== Xenopus tropicalis keratin, type I cytoskeletal 47 kDa isoform X1 (krt12.6) ==

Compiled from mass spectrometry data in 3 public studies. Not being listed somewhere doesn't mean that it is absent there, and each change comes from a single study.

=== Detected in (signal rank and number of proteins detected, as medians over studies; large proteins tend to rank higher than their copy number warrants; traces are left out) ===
• stratum corneum — #8 of 290 (1 study)
• toe tip — #59 of 2300 (1 study)
• toe tip with claw — #110 of 2100 (1 study)
• back skin — #130 of 2100 (1 study)

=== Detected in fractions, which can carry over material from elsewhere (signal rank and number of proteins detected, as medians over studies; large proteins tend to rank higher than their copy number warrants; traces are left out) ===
• skin, stratum corneum — #44 of 1200 (1 study)